# rbo, Desulfoferrodoxin in Clostridioides difficile

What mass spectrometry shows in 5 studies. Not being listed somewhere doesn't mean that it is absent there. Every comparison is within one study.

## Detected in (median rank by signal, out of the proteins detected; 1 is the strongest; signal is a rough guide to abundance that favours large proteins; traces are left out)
  cultured cells; #12 of 1600 (3 studies, 8 to 130)
  cultured cells (Clostridioides difficile with Agathobacter rectalis); #120 of 1700 (1 study)
  spores; #440 of 1100 (1 study)

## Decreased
  co-culture with Agathobacter rectalis vs mono-culture — Clostridioides difficile 630 grown anaerobically in mGAM medium — 4.5x (n=4)
  spores vs vegetative cells — spores of Clostridioides difficile 630 vs vegetative cells of Clostridioides difficile 630 grown in culture — 2.8x (n=3)